## Phosphosite changes in mouse Ba/F3 cells expressing kinase-domain FLT3-ITD after 24 h of quizartinib

Ba/F3 is an interleukin-3-dependent mouse pro-B cell line. These cells were engineered to express FLT3 with an internal tandem duplication (ITD) in the first tyrosine kinase domain. They survive FLT3 inhibitors better than cells carrying the ITD in the juxtamembrane region. Here they were treated with 20 nM quizartinib, a selective FLT3 inhibitor, for 24 h and compared with untreated cells.

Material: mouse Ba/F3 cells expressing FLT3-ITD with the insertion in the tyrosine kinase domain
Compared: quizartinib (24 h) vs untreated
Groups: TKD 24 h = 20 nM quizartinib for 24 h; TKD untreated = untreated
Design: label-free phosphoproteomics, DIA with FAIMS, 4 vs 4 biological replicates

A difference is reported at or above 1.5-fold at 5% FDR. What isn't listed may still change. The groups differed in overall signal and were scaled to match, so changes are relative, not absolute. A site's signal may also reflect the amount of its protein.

Of 8501 phosphorylation sites tested, 45 were higher and 128 lower in “TKD 24 h” than in “TKD untreated”.

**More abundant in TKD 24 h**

| gene | residue | accession | description | fold | replicates agreeing |
| --- | --- | --- | --- | --- | --- |
| Usp24 | S1138 | B1AY13 | Ubiquitin carboxyl-terminal hydrolase 24 | 83× | 2/2 |
| Psip1 | T271 | Q99JF8 | PC4 and SFRS1-interacting protein | 57× | 3/3 |
| Hmga1 | S103 | P17095 | High mobility group protein HMG-I/HMG-Y | 22× | 4/4 |
| Pdha1 | S232 | P35486 | Pyruvate dehydrogenase E1 component subunit alpha, somatic form, mitochondrial | 8.1× | 4/4 |
| Cep170 | S1155 | Q6A065 | Centrosomal protein of 170 kDa | 7.8× | 2/2 |
| Bms1 | S659 | Q6PGF5 | BMS1 homolog, ribosome assembly protein (Yeast) | 7× | 2/2 |
| Srrm2 | S1577 | Q8BTI8 | Serine/arginine repetitive matrix protein 2 | 6.4× | 2/2 |
| Wdr43 | S657 | Q6ZQL4 | WD repeat-containing protein 43 | 6.2× | 3/3 |
| Hbp1 | S135 | Q8R316 | HMG box-containing protein 1 | 5× | 3/3 |
| Zmynd8 | S440 | Q3UH28 | Zinc finger, MYND-type containing 8 | 4.9× | 4/4 |
| Bnip3 | S52 | O55003 | BCL2/adenovirus E1B 19 kDa protein-interacting protein 3 | 4.7× | 3/3 |
| Mki67 | S1189 | E9PVX6 | Proliferation marker protein Ki-67 | 4.6× | 2/2 |
| Itgb7 | S798 | P26011 | Integrin beta-7 | 4.2× | 4/4 |
| Cdkn1b | S178 | P46414 | Cyclin-dependent kinase inhibitor 1B | 4× | 3/3 |
| H1-0 | S92 | P10922 | Histone H1.0 | 3.9× | 3/3 |
| Rnf169 | S309 | E9Q7F2 | E3 ubiquitin-protein ligase RNF169 | 3.6× | 4/4 |
| Gata1 | S128 | P17679 | Erythroid transcription factor | 3.6× | 3/3 |
| Pcyt1a | S343 | P49586 | Choline-phosphate cytidylyltransferase A | 3.5× | 4/4 |
| Thrap3 | S211 | Q569Z6 | Thyroid hormone receptor-associated protein 3 | 3.4× | 4/4 |
| Tpr | S2118 | F6ZDS4 | Nucleoprotein TPR | 3.4× | 4/4 |
| Hnrnpa1 | S95 | P49312 | Heterogeneous nuclear ribonucleoprotein A1 | 3.4× | 4/4 |
| Rprd2 | T742 | Q6NXI6 | Regulation of nuclear pre-mRNA domain-containing protein 2 | 3.3× | 4/4 |
| Smcr8 | S488 | Q3UMB5 | Guanine nucleotide exchange protein SMCR8 | 3.3× | 3/3 |
| Lrba | S989 | Q9ESE1 | Lipopolysaccharide-responsive and beige-like anchor protein | 3.2× | 3/3 |
| Tcp11l2 | S55 | Q8K1H7 | T-complex protein 11-like protein 2 | 3.2× | 3/3 |
| Rarg | S451 | P18911 | Retinoic acid receptor gamma | 3.2× | 3/3 |
| Srrm2 | S1209 | Q8BTI8 | Serine/arginine repetitive matrix protein 2 | 3× | 4/4 |
| Ifngr1 | S370 | P15261 | Interferon gamma receptor 1 | 3× | 4/4 |
| Champ1 | S110 | Q8K327 | Chromosome alignment-maintaining phosphoprotein 1 | 3× | 4/4 |
| Ifngr1 | T373 | P15261 | Interferon gamma receptor 1 | 2.9× | 4/4 |
| Ppp4r3a | S755 | Q6P2K6 | Serine/threonine-protein phosphatase 4 regulatory subunit 3A | 2.7× | 2/2 |
| Gabpb2 | S218 | P81069 | GA-binding protein subunit beta-2 | 2.7× | 3/3 |
| Top2b | S1332 | Q64511 | DNA topoisomerase 2-beta | 2.7× | 3/3 |
| Rab44 | S422 | Q8CB87 | Ras-related protein Rab-44 | 2.5× | 4/4 |
| Vgll4 | S259 | Q80V24 | Transcription cofactor vestigial-like protein 4 | 2.4× | 4/4 |
| Rnf169 | S630 | E9Q7F2 | E3 ubiquitin-protein ligase RNF169 | 2.4× | 4/4 |
| Znf280c | S528 | Q6P3Y5 | Zinc finger protein 280C | 2.4× | 4/4 |
| Usp11 | S596 | Q99K46 | Ubiquitin carboxyl-terminal hydrolase 11 | 2.3× | 3/3 |
| Ncoa1 | S22 | P70365 | Nuclear receptor coactivator 1 | 2.3× | 3/3 |
| Msh6 | S227 | P54276 | DNA mismatch repair protein Msh6 | 2.3× | 3/3 |
| Ilf3 | S60 | Q9Z1X4 | Interleukin enhancer-binding factor 3 | 2.2× | 4/4 |
| Rbl2 | S37 | Q64700 | Retinoblastoma-like protein 2 | 2.1× | 4/4 |
| Mcm2 | S381 | P97310 | DNA replication licensing factor MCM2 | 2× | 4/4 |
| Osbpl7 | S393 | A2A716 | Oxysterol-binding protein | 2× | 4/4 |
| Ilf3 | T67 | Q9Z1X4 | Interleukin enhancer-binding factor 3 | 1.9× | 3/3 |

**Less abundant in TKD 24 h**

| symbol | site | protein id | name | fold | replicates agreeing |
| --- | --- | --- | --- | --- | --- |
| Rps6 | S235 | P62754 | Small ribosomal subunit protein eS6 | 9.7× | 2/2 |
| Plekhg3 | S1141 | Q4VAC9 | Pleckstrin homology domain-containing family G member 3 | 7.4× | 2/2 |
| Numa1 | S1974 | E9Q7G0 | Nuclear mitotic apparatus protein 1 | 7.1× | 2/2 |
| Svil | S234 | Q8K4L3 | Supervillin | 7× | 4/4 |
| Kif15 | T1144 | Q6P9L6 | Kinesin-like protein KIF15 | 6.9× | 4/4 |
| Plekhg3 | S1136 | Q4VAC9 | Pleckstrin homology domain-containing family G member 3 | 6.8× | 2/2 |
| Reps1 | S536 | O54916 | RalBP1-associated Eps domain-containing protein 1 | 6.8× | 3/3 |
| Usp36 | S75 | B1AQJ2 | Ubiquitin carboxyl-terminal hydrolase 36 | 6.7× | 2/2 |
| Nfil3 | S182 | O08750 | Nuclear factor interleukin-3-regulated protein | 6.2× | 3/3 |
| Ssr1 | S281 | Q9CY50 | Translocon-associated protein subunit alpha | 6× | 3/3 |
| Ncapd2 | S1320 | Q8K2Z4 | Condensin complex subunit 1 | 5.6× | 4/4 |
| Sgta | S307 | Q8BJU0 | Small glutamine-rich tetratricopeptide repeat-containing protein alpha | 5.3× | 4/4 |
| Iws1 | S667 | Q8C1D8 | Protein IWS1 homolog | 5.2× | 4/4 |
| Atxn2l | S109 | Q7TQH0 | Ataxin-2-like protein | 5.2× | 4/4 |
| Lcp1 | S5 | Q61233 | Plastin-2 | 5.1× | 3/3 |
| Phactr4 | S148 | Q501J7 | Phosphatase and actin regulator 4 | 5× | 3/3 |
| Cast | S303 | P51125 | Calpastatin | 4.9× | 3/3 |
| Rasal3 | S190 | Q8C2K5 | RAS protein activator like-3 | 4.9× | 4/4 |
| Rasgrp2 | S563 | Q9QUG9 | RAS guanyl-releasing protein 2 | 4.7× | 4/4 |
| Tex2 | S265 | Q6ZPJ0 | Testis-expressed protein 2 | 4.7× | 2/2 |
| Larp1 | S743 | Q6ZQ58 | La-related protein 1 | 4.6× | 4/4 |
| Irf2bpl | S636 | Q8K3X4 | Probable E3 ubiquitin-protein ligase IRF2BPL | 4.6× | 2/2 |
| Cep55 | S426 | Q8BT07 | Centrosomal protein of 55 kDa | 4.5× | 3/3 |
| Pcm1 | S380 | Q9R0L6 | Pericentriolar material 1 protein | 4.5× | 4/4 |
| Clcc1 | S429 and/or S433 | Q99LI2 | Chloride channel CLIC-like protein 1 | 4.4× | 3/3 |
| Tsc22d4 | S271 | Q9EQN3 | TSC22 domain family protein 4 | 4.4× | 2/2 |
| Atg2b | S1741 | Q80XK6 | Autophagy-related protein 2 homolog B | 4.4× | 3/3 |
| Lrrfip1 | S302 | Q3UZ39 | Leucine-rich repeat flightless-interacting protein 1 | 4.3× | 4/4 |
| Ybx3 | S33 | Q9JKB3 | Y-box-binding protein 3 | 4.2× | 4/4 |
| Dnajc2 | S47 | P54103 | DnaJ homolog subfamily C member 2 | 4.2× | 4/4 |
| Ankle2 | S820 | Q6P1H6 | Ankyrin repeat and LEM domain-containing protein 2 | 4.2× | 2/2 |
| Rrm2 | T33 | P11157 | Ribonucleoside-diphosphate reductase subunit M2 | 4.2× | 3/3 |
| Ube2o | S893 | Q6ZPJ3 | (E3-independent) E2 ubiquitin-conjugating enzyme UBE2O | 4.2× | 4/4 |
| Arhgap17 | S656 | Q3UIA2 | Rho GTPase-activating protein 17 | 4.2× | 3/3 |
| Rragc | S2 | Q99K70 | Ras-related GTP-binding protein C | 4.1× | 3/3 |
| Rps6ka3 | T365 | P18654 | Ribosomal protein S6 kinase alpha-3 | 4.1× | 4/4 |
| Prrc2c | S102 | Q3TLH4 | Protein PRRC2C | 4.1× | 3/3 |
| Phactr4 | S145 | Q501J7 | Phosphatase and actin regulator 4 | 4.1× | 2/2 |
| Dusp6 | S351 | Q9DBB1 | Dual specificity protein phosphatase 6 | 4× | 2/2 |
| Iws1 | S666 | Q8C1D8 | Protein IWS1 homolog | 3.9× | 2/2 |
| Gtse1 | S726 | Q8R080 | G2 and S phase-expressed protein 1 | 3.9× | 4/4 |
| Ccne2 | S21 | Q9Z238 | G1/S-specific cyclin-E2 | 3.8× | 3/3 |
| Rasgrp2 | S554 | Q9QUG9 | RAS guanyl-releasing protein 2 | 3.6× | 4/4 |
| Svil | S248 | Q8K4L3 | Supervillin | 3.6× | 4/4 |
| Dnajc2 | S49 | P54103 | DnaJ homolog subfamily C member 2 | 3.6× | 4/4 |
| Pkn2 | S582 | Q8BWW9 | Serine/threonine-protein kinase N2 | 3.6× | 4/4 |
| Ppp1r12c | S411 | Q3UMT1 | Protein phosphatase 1 regulatory subunit 12C | 3.6× | 2/2 |
| Ndrg3 | S334 | Q9QYF9 | Protein NDRG3 | 3.5× | 4/4 |
| Osbp | S333 | Q3B7Z2 | Oxysterol-binding protein 1 | 3.5× | 3/3 |
| Osbp | S336 | Q3B7Z2 | Oxysterol-binding protein 1 | 3.5× | 3/3 |
| Fbxo30 | S383 | Q8BJL1 | F-box only protein 30 | 3.5× | 3/3 |
| Trappc12 | S309 | Q8K2L8 | Trafficking protein particle complex subunit 12 | 3.4× | 3/3 |
| Szrd1 | S37 | Q6NXN1 | SUZ RNA-binding domain-containing | 3.3× | 3/3 |
| Myo9b | S1335 | Q9QY06 | Unconventional myosin-IXb | 3.3× | 4/4 |
| Rangap1 | S430 | P46061 | Ran GTPase-activating protein 1 | 3.3× | 4/4 |
| Ankrd17 | S1692 | Q99NH0 | Ankyrin repeat domain-containing protein 17 | 3.3× | 4/4 |
| Rcsd1 | S177 | Q3UZA1 | CapZ-interacting protein | 3.3× | 3/3 |
| Synrg | S576 | Q5SV85 | Synergin gamma | 3.2× | 3/3 |
| Prrc2a | S761 | Q7TSC1 | Protein PRRC2A | 3.2× | 4/4 |
| Bora | S231 | Q8BS90 | Protein aurora borealis | 3.2× | 4/4 |
| Sos1 | S1251 | Q62245 | Son of sevenless homolog 1 | 3.2× | 3/3 |
| Baz1a | S1339 | O88379 | Bromodomain adjacent to zinc finger domain protein 1A | 3.2× | 4/4 |
| Per2 | S971 | O54943 | Period circadian protein homolog 2 | 3.1× | 3/3 |
| Tut4 | S176 | B2RX14 | Terminal uridylyltransferase 4 | 3.1× | 3/3 |
| Hps5 | S662 | P59438 | BLOC-2 complex member HPS5 | 3.1× | 3/3 |
| Ube2o | S833 | Q6ZPJ3 | (E3-independent) E2 ubiquitin-conjugating enzyme UBE2O | 3.1× | 3/3 |
| Atxn2l | S499 | Q7TQH0 | Ataxin-2-like protein | 3.1× | 3/3 |
| Clspn | S65 and/or S67 | Q80YR7 | Claspin | 3× | 3/3 |
| Mcrip1 | S18 | Q3UGS4 | Mapk-regulated corepressor-interacting protein 1 | 2.9× | 4/4 |
| Ahctf1 | S1928 | Q8CJF7 | Protein ELYS | 2.9× | 3/3 |
| Ddx20 | S472 | Q9JJY4 | Probable ATP-dependent RNA helicase DDX20 | 2.9× | 4/4 |
| Helb | S1015 | Q6NVF4 | DNA helicase B | 2.9× | 4/4 |
| Akt1s1 | T247 | Q9D1F4 | Proline-rich AKT1 substrate 1 | 2.9× | 4/4 |
| Secisbp2 | S229 | Q3U1C4 | Selenocysteine insertion sequence-binding protein 2 | 2.8× | 4/4 |
| Slc38a1 | S56 | Q8K2P7 | Sodium-coupled neutral amino acid symporter 1 | 2.8× | 4/4 |
| Dtl | S511 | Q3TLR7 | Denticleless protein homolog | 2.8× | 4/4 |
| Slc38a1 | S52 | Q8K2P7 | Sodium-coupled neutral amino acid symporter 1 | 2.8× | 4/4 |
| Lrrfip1 | S649 | Q3UZ39 | Leucine-rich repeat flightless-interacting protein 1 | 2.8× | 3/3 |
| Ythdf2 | S39 | Q91YT7 | YTH domain-containing family protein 2 | 2.8× | 3/3 |
| Ndrg3 | S331 | Q9QYF9 | Protein NDRG3 | 2.8× | 4/4 |
| Acly | S455 | Q91V92 | ATP-citrate synthase | 2.8× | 4/4 |
| Hspbp1 | S349 | Q99P31 | Hsp70-binding protein 1 | 2.8× | 3/3 |
| Hdgfl2 | S659 | Q3UMU9 | Hepatoma-derived growth factor-related protein 2 | 2.8× | 4/4 |
| Slc20a1 | S273 | Q61609 | Sodium-dependent phosphate transporter 1 | 2.7× | 4/4 |
| Eif4enif1 | S373 | Q9EST3 | Eukaryotic translation initiation factor 4E transporter | 2.7× | 3/3 |
| Sec23ip | S600 | Q6NZC7 | SEC23-interacting protein | 2.7× | 4/4 |
| Cep152 | S1595 | A2AUM9 | Centrosomal protein of 152 kDa | 2.7× | 2/2 |
| Stx7 | S126 | O70439 | Syntaxin-7 | 2.7× | 4/4 |
| Macf1 | S3082 | Q9QXZ0 | Microtubule-actin cross-linking factor 1, isoforms 1/2/3/4 | 2.7× | 4/4 |
| Wdr81 | S1570 | Q5ND34 | WD repeat-containing protein 81 | 2.7× | 4/4 |
| Zyx | S336 | Q62523 | Zyxin | 2.7× | 4/4 |
| Ranbp2 | S2113 | Q9ERU9 | E3 SUMO-protein ligase RanBP2 | 2.7× | 4/4 |
| Uhrf1 | S95 | Q8VDF2 | E3 ubiquitin-protein ligase UHRF1 | 2.6× | 4/4 |
| Nbeal2 | T1855 | Q6ZQA0 | Neurobeachin-like protein 2 | 2.6× | 4/4 |
| Larp4 | S642 | Q8BWW4 | La-related protein 4 | 2.6× | 4/4 |
| Ptpn12 | S748 | P35831 | Tyrosine-protein phosphatase non-receptor type 12 | 2.6× | 4/4 |
| Anln | S180 | Q8K298 | Anillin | 2.6× | 4/4 |
| Ncaph | S25 | Q8C156 | Condensin complex subunit 2 | 2.6× | 4/4 |
| Atg2b | S1571 | Q80XK6 | Autophagy-related protein 2 homolog B | 2.5× | 3/3 |
| Ubr5 | S1543 | Q80TP3 | E3 ubiquitin-protein ligase UBR5 | 2.5× | 4/4 |
| Tacc1 | S376 | Q6Y685 | Transforming acidic coiled-coil-containing protein 1 | 2.5× | 3/3 |
| Ncbp3 | S410 | Q8BZR9 | Nuclear cap-binding protein subunit 3 | 2.5× | 4/4 |
| Atxn2l | T505 | Q7TQH0 | Ataxin-2-like protein | 2.5× | 2/2 |
| Stx7 | S129 | O70439 | Syntaxin-7 | 2.5× | 4/4 |
| Jun/Jund | S73 | P05627 | Transcription factor Jun | 2.5× | 4/4 |
| Nsd2 | T110 | Q8BVE8 | Histone-lysine N-methyltransferase NSD2 | 2.4× | 4/4 |
| Nfx1 | S81 | B1AY10 | Transcriptional repressor NF-X1 | 2.4× | 3/3 |
| Phf2 | S899 | Q9WTU0 | Lysine-specific demethylase PHF2 | 2.4× | 4/4 |
| Nsd2 | T115 | Q8BVE8 | Histone-lysine N-methyltransferase NSD2 | 2.4× | 4/4 |
| Plekhg3 | S550 | Q4VAC9 | Pleckstrin homology domain-containing family G member 3 | 2.4× | 4/4 |
| Pcif1 | S116 | P59114 | mRNA (2'-O-methyladenosine-N(6)-)-methyltransferase | 2.4× | 3/3 |
| Tmc8 | S658 | Q7TN58 | Transmembrane channel-like protein 8 | 2.4× | 3/3 |
| Mindy1 | S103 | Q76LS9 | Ubiquitin carboxyl-terminal hydrolase MINDY-1 | 2.3× | 2/2 |
| Dtl | T515 | Q3TLR7 | Denticleless protein homolog | 2.3× | 3/3 |
| Tpd52l2 | S206 | Q9CYZ2 | Tumor protein D54 | 2.3× | 4/4 |
| Paat | S423 | Q9D2Q3 | ATPase PAAT | 2.3× | 3/3 |
| Git1 | S605 | Q68FF6 | ARF GTPase-activating protein GIT1 | 2.3× | 4/4 |
| Rnf113a1 | S6 | Q8R3P8 | Ring finger protein 113A1 | 2.3× | 4/4 |
| Irf2bp2 | S438 | E9Q1P8 | Interferon regulatory factor 2-binding protein 2 | 2.3× | 3/3 |
| Atg2b | S496 | Q80XK6 | Autophagy-related protein 2 homolog B | 2.2× | 3/3 |
| Zc3h13 | S1086 | E9Q784 | Zinc finger CCCH domain-containing protein 13 | 2.2× | 4/4 |
| Hells | S498 | Q60848 | Lymphocyte-specific helicase | 2.2× | 3/3 |
| Sqstm1 | T272 | Q64337 | Sequestosome-1 | 2.2× | 4/4 |
| Rasa3 | S833 | Q60790 | Ras GTPase-activating protein 3 | 2× | 4/4 |
| Hook3 | S238 | Q8BUK6 | Protein Hook homolog 3 | 2× | 4/4 |
| Slx4 | S878 | Q6P1D7 | Structure-specific endonuclease subunit SLX4 | 1.9× | 4/4 |
| Sh3bp5l | S30 | Q99LH9 | SH3 domain-binding protein 5-like | 1.9× | 4/4 |
| Ndc1 | S470 | Q8VCB1 | Nucleoporin NDC1 | 1.8× | 4/4 |

Rps6 S235, a ribosomal protein S6 site phosphorylated by S6 kinases downstream of mTOR and by RSK downstream of ERK, falls almost tenfold. This matches inhibition of the AKT-mTOR and MAPK branches of FLT3 signalling. Sites on several mitotic and centrosomal proteins, such as Numa1, Kif15, Ncapd2 and Cep55, also decrease, although Cep170 S1155 rises.